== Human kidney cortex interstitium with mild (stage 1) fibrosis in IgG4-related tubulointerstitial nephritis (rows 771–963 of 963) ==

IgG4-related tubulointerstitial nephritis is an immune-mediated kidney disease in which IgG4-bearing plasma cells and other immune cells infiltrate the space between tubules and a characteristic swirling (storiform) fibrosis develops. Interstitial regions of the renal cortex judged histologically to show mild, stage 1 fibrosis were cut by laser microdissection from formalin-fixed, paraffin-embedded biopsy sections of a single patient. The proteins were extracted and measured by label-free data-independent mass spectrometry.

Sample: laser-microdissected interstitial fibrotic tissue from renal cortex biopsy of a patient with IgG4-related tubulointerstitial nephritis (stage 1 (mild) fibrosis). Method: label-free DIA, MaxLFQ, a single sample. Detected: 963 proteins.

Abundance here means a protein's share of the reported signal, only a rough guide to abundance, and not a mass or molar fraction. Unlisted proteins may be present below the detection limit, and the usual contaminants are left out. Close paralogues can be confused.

CLU (Clusterin): 0.014%; SART3 (Spliceosome associated factor 3, U4/U6 recycling protein): 0.014%; FDPS (Farnesyl pyrophosphate synthase): 0.014%; PABPC4 (Polyadenylate-binding protein 4): 0.014%; SEC31A (Protein transport protein Sec31A): 0.014%; CCT7 (T-complex protein 1 subunit eta): 0.014%; NSF (Vesicle-fusing ATPase): 0.014%; CA2 (Carbonic anhydrase 2): 0.014%; VWA5A (von Willebrand factor A domain-containing protein 5A): 0.014%; EML2 (Echinoderm microtubule-associated protein-like 2): 0.014%; EPHX1 (Epoxide hydrolase 1): 0.014%; MYL9 (Myosin regulatory light polypeptide 9): 0.014%; PTBP1 (Polypyrimidine tract-binding protein 1): 0.013%.
HNRNPUL1 (Heterogeneous nuclear ribonucleoprotein U-like protein 1): 0.013%; NEMF (Ribosome quality control complex subunit NEMF): 0.013%; SRP54 (Signal recognition particle subunit SRP54): 0.013%; ARHGAP25 (Rho GTPase-activating protein 25): 0.013%; PNP (Purine nucleoside phosphorylase): 0.013%; MAN2B1 (Lysosomal alpha-mannosidase): 0.013%; CD2AP (CD2-associated protein): 0.013%; ATP5F1D (ATP synthase F(1) complex subunit delta, mitochondrial): 0.013%; DDX6 (Probable ATP-dependent RNA helicase DDX6): 0.013%; ECI1 (Enoyl-CoA delta isomerase 1, mitochondrial): 0.013%; CDKN2AIP (CDKN2A-interacting protein): 0.013%; SNX1 (Sorting nexin-1): 0.013%; SERPINA1 (Alpha-1-antitrypsin): 0.013%.
MYO1F (Unconventional myosin-If): 0.013%; STX7 (Syntaxin-7): 0.013%; HSPD1 (60 kDa heat shock protein, mitochondrial): 0.013%; HLA-DRA (HLA class II histocompatibility antigen, DR alpha chain): 0.013%; SIN3A (Paired amphipathic helix protein Sin3a): 0.013%; RAD23A (UV excision repair protein RAD23 homolog A): 0.013%; DLST (Dihydrolipoyllysine-residue succinyltransferase component of 2-oxoglutarate dehydrogenase complex, mitochondrial): 0.013%; SELENBP1 (Methanethiol oxidase): 0.013%; CHI3L1 (Chitinase-3-like protein 1): 0.012%; GSTP1 (Glutathione S-transferase P): 0.012%; IARS1 (Isoleucine--tRNA ligase, cytoplasmic): 0.012%; EML3 (Echinoderm microtubule-associated protein-like 3): 0.012%; POR (NADPH--cytochrome P450 reductase): 0.012%.
SMC1A (Structural maintenance of chromosomes protein 1A): 0.012%; CMPK1 (UMP-CMP kinase): 0.012%; STK10 (Serine/threonine-protein kinase 10): 0.012%; PALLD (Palladin): 0.012%; PDLIM4 (PDZ and LIM domain protein 4): 0.012%; GARS1 (Glycine--tRNA ligase): 0.012%; SMARCA2/SMARCA4 (SWI/SNF-related matrix-associated actin-dependent regulator of chromatin subfamily A member 2): 0.012%; PFDN2 (Prefoldin subunit 2): 0.012%; RPN1 (Dolichyl-diphosphooligosaccharide--protein glycosyltransferase subunit 1): 0.012%; NOP2 (28S rRNA (cytosine(4447)-C(5))-methyltransferase): 0.012%; COPA (Coatomer subunit alpha): 0.012%; NSUN2 (RNA cytosine C(5)-methyltransferase NSUN2): 0.012%; HADHA (Trifunctional enzyme subunit alpha, mitochondrial): 0.012%.
TXN (Thioredoxin): 0.012%; RBM39 (RNA-binding protein 39): 0.012%; TRAP1 (Heat shock protein 75 kDa, mitochondrial): 0.012%; RPL11 (Large ribosomal subunit protein uL5): 0.012%; STAT3 (Signal transducer and activator of transcription 3): 0.012%; RNASE3 (Eosinophil cationic protein): 0.012%; ITGB1 (Integrin beta-1): 0.012%; NAPRT (Nicotinate phosphoribosyltransferase): 0.012%; SLAIN2 (SLAIN motif-containing protein 2): 0.011%; HSPA2 (Heat shock-related 70 kDa protein 2): 0.011%; LARS1 (Leucine--tRNA ligase, cytoplasmic): 0.011%; ACOT9 (Acyl-coenzyme A thioesterase 9, mitochondrial): 0.011%; PIK3C3 (Phosphatidylinositol 3-kinase catalytic subunit type 3): 0.011%.
MRPL19 (Large ribosomal subunit protein bL19m): 0.011%; ACADM (Medium-chain specific acyl-CoA dehydrogenase, mitochondrial): 0.011%; MAPRE1 (Microtubule-associated protein RP/EB family member 1): 0.011%; CIAO3 (Cytosolic iron-sulfur assembly component 3): 0.011%; MRPL22 (Large ribosomal subunit protein uL22m): 0.011%; PAPSS1 (Bifunctional 3'-phosphoadenosine 5'-phosphosulfate synthase 1): 0.011%; TOP1 (DNA topoisomerase 1): 0.011%; TMOD3 (Tropomodulin-3): 0.011%; WDR18 (WD repeat-containing protein 18): 0.011%; YTHDC1 (YTH domain-containing protein 1): 0.011%; DLD (Dihydrolipoyl dehydrogenase, mitochondrial): 0.011%; TPD52L2 (Tumor protein D54): 0.011%; SERPINC1 (Antithrombin-III): 0.011%.
BUB3 (Mitotic checkpoint protein BUB3): 0.011%; PBXIP1 (Pre-B-cell leukemia transcription factor-interacting protein 1): 0.011%; EIF3E (Eukaryotic translation initiation factor 3 subunit E): 0.011%; CPNE3 (Copine-3): 0.011%; CSE1L (Exportin-2): 0.011%; EPRS1 (Bifunctional glutamate/proline--tRNA ligase): 0.011%; BIN2 (Bridging integrator 2): 0.011%; RPRD1B (Regulation of nuclear pre-mRNA domain-containing protein 1B): 0.01%; H1-0 (Histone H1.0): 0.01%; PPM1G (Protein phosphatase 1G): 0.01%; FKBP3 (Peptidyl-prolyl cis-trans isomerase FKBP3): 0.01%; EXOSC2 (Exosome complex component RRP4): 0.01%; ACTR1A (Alpha-centractin): 0.01%.
IVD (Isovaleryl-CoA dehydrogenase, mitochondrial): 0.01%; NOP56 (Nucleolar protein 56): 0.01%; HSD17B4 (Peroxisomal multifunctional enzyme type 2): 0.01%; RAB14 (Ras-related protein Rab-14): 0.01%; LAMTOR1 (Ragulator complex protein LAMTOR1): 0.01%; LARP1 (La-related protein 1): 0.01%; CRKL (Crk-like protein): 0.01%; CNN3 (Calponin-3): 0.01%; ANKHD1 (Ankyrin repeat and KH domain-containing protein 1): 0.01%; UBA2 (SUMO-activating enzyme subunit 2): 0.0099%; SRSF9 (Serine/arginine-rich splicing factor 9): 0.0099%; FYB1 (FYN-binding protein 1): 0.0098%; MCCC1 (Methylcrotonoyl-CoA carboxylase subunit alpha, mitochondrial): 0.0096%.
DNAJC9 (DnaJ homolog subfamily C member 9): 0.0095%; SNX29 (Sorting nexin-29): 0.0094%; UBE2O ((E3-independent) E2 ubiquitin-conjugating enzyme): 0.0094%; CD2BP2 (CD2 antigen cytoplasmic tail-binding protein 2): 0.0094%; SAR1B (Small COPII coat GTPase SAR1B): 0.0094%; BAG6 (Large proline-rich protein BAG6): 0.0093%; KYAT3 (Kynurenine--oxoglutarate transaminase 3): 0.0093%; ACY1 (Aminoacylase-1): 0.0093%; PITHD1 (PITH domain-containing protein 1): 0.0093%; GLS (Glutaminase kidney isoform, mitochondrial): 0.0092%; MYG1 (MYG1 exonuclease): 0.0092%; HLA-DRB1 (HLA class II histocompatibility antigen, DRB1 beta chain): 0.0092%; CYRIB (CYFIP-related Rac1 interactor B): 0.0092%.
CAPNS1 (Calpain small subunit 1): 0.0091%; NCEH1 (Neutral cholesterol ester hydrolase 1): 0.009%; WBP11 (WW domain-binding protein 11): 0.009%; SERPINH1 (Serpin H1): 0.0089%; BRD3 (Bromodomain-containing protein 3): 0.0089%; CRYL1 (Lambda-crystallin homolog): 0.0088%; DECR1 (2,4-dienoyl-CoA reductase [(3E)-enoyl-CoA-producing], mitochondrial): 0.0088%; GCDH (Glutaryl-CoA dehydrogenase, mitochondrial): 0.0087%; EHD4 (EH domain-containing protein 4): 0.0087%; MEF2D (Myocyte-specific enhancer factor 2D): 0.0086%; UGDH (UDP-glucose 6-dehydrogenase): 0.0085%; MAPK3 (Mitogen-activated protein kinase 3): 0.0085%; SMARCC2 (SWI/SNF complex subunit SMARCC2): 0.0084%.
HADH (Hydroxyacyl-coenzyme A dehydrogenase, mitochondrial): 0.0084%; MOGS (Mannosyl-oligosaccharide glucosidase): 0.0083%; MDC1 (Mediator of DNA damage checkpoint protein 1): 0.0083%; ARFGAP3 (ADP-ribosylation factor GTPase-activating protein 3): 0.0082%; RPS27L (Ribosomal protein eS27-like): 0.0082%; PSMD9 (26S proteasome non-ATPase regulatory subunit 9): 0.0082%; LYN (Tyrosine-protein kinase Lyn): 0.0081%; PMPCB (Mitochondrial-processing peptidase subunit beta): 0.0081%; AKAP12 (A-kinase anchor protein 12): 0.008%; PSMD3 (26S proteasome non-ATPase regulatory subunit 3): 0.008%; GTF2F1 (General transcription factor IIF subunit 1): 0.008%; CAD (Multifunctional protein CAD): 0.008%; ZBP1 (Z-DNA-binding protein 1): 0.0079%.
PSMD11 (26S proteasome non-ATPase regulatory subunit 11): 0.0079%; POF1B (Protein POF1B): 0.0079%; GBP1 (Guanylate-binding protein 1): 0.0079%; AGO2 (Protein argonaute-2): 0.0078%; PGM2L1 (Glucose 1,6-bisphosphate synthase): 0.0078%; HAL (Histidine ammonia-lyase): 0.0077%; DOCK8 (Dedicator of cytokinesis protein 8): 0.0076%; GSTK1 (Glutathione S-transferase kappa 1): 0.0076%; KANK2 (KN motif and ankyrin repeat domain-containing protein 2): 0.0075%; PSMA5 (Proteasome subunit alpha type-5): 0.0075%; CCDC22 (Coiled-coil domain-containing protein 22): 0.0074%; CEP170 (Centrosomal protein of 170 kDa): 0.0073%; ANKRD13A (Ankyrin repeat domain-containing protein 13A): 0.0072%.
GNAS (Guanine nucleotide-binding protein G(s) subunit alpha isoforms short): 0.0072%; SUCLA2 (Succinate--CoA ligase [ADP-forming] subunit beta, mitochondrial): 0.0072%; PRPF40A (Pre-mRNA-processing factor 40 homolog A): 0.0071%; NCKAP1L (Nck-associated protein 1-like): 0.0071%; PSMG2 (Proteasome assembly chaperone 2): 0.007%; SRPRA (Signal recognition particle receptor subunit alpha): 0.0069%; THRAP3 (Thyroid hormone receptor-associated protein 3): 0.0069%; ARFGAP2 (ADP-ribosylation factor GTPase-activating protein 2): 0.0067%; TFRC (Transferrin receptor protein 1): 0.0067%; KNG1 (Kininogen-1): 0.0067%; CCT5 (T-complex protein 1 subunit epsilon): 0.0066%; SYK (Tyrosine-protein kinase SYK): 0.0065%; FBN1 (Fibrillin-1): 0.0064%.
CPSF1 (Cleavage and polyadenylation specificity factor subunit 1): 0.0063%; CD44 (CD44 antigen): 0.0062%; MYCBP2 (E3 ubiquitin-protein ligase MYCBP2): 0.006%; ISCA2 (Iron-sulfur cluster assembly 2 homolog, mitochondrial): 0.006%; HCK (Tyrosine-protein kinase HCK): 0.0058%; FIS1 (Mitochondrial fission 1 protein): 0.0058%; GIGYF2 (GRB10-interacting GYF protein 2): 0.0058%; IDH1 (Isocitrate dehydrogenase [NADP] cytoplasmic): 0.0057%; LSM14A (Protein LSM14 homolog A): 0.0057%; PITRM1 (Presequence protease, mitochondrial): 0.0056%; LRBA (Lipopolysaccharide-responsive and beige-like anchor protein): 0.0056%; SYTL1 (Synaptotagmin-like protein 1): 0.0055%; MRPL13 (Large ribosomal subunit protein uL13m): 0.0053%.
AARS2 (Alanine--tRNA ligase, mitochondrial): 0.0053%; ACTL6A (Actin-like protein 6A): 0.0052%; PSME1 (Proteasome activator complex subunit 1): 0.0052%; ESD (S-formylglutathione hydrolase): 0.0051%; ABI3 (ABI gene family member 3): 0.005%; ARPIN (Arpin): 0.0047%; SMCHD1 (Structural maintenance of chromosomes flexible hinge domain-containing protein 1): 0.0046%; STT3A (Dolichyl-diphosphooligosaccharide--protein glycosyltransferase subunit STT3A): 0.0044%; GBA1 (Lysosomal acid glucosylceramidase): 0.0043%; PLBD1 (Phospholipase B-like 1): 0.0034%; PDCD6IP (Programmed cell death 6-interacting protein): 0.0032%.